ANAPC5 Anaphase-promoting complex subunit 5, Gallus gallus

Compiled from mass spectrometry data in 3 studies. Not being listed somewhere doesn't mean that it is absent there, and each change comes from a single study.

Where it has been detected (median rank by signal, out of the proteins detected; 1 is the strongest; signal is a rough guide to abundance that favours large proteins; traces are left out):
DT40 cells	#2500 of 5100 (2 studies, 2300 to 2700)
chondrogenic micromass culture	#3300 of 5900 (1 study)

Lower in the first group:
day 6 vs day 1 of chondrogenic culture — chondrogenic micromass cultures from chicken embryonic limb bud chondroprogenitor cells — 1.7-fold (n=3)